15(S)-HETrE

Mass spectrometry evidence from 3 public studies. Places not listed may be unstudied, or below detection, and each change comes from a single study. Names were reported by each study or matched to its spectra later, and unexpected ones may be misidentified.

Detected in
larva (Danio rerio)  1 study
fibroblasts (Homo sapiens)  1 study
bone marrow-derived macrophages (Mus musculus)  1 study

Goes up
bone marrow-derived macrophages from mice, cultured with L929-conditioned medium | LPS priming and ATP stimulation vs untreated | 7.9x (n=4)

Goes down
bone marrow-derived macrophages from mice, cultured with L929-conditioned medium | JX06 vs no JX06, both LPS-primed and ATP-stimulated | 2.2x (n=4)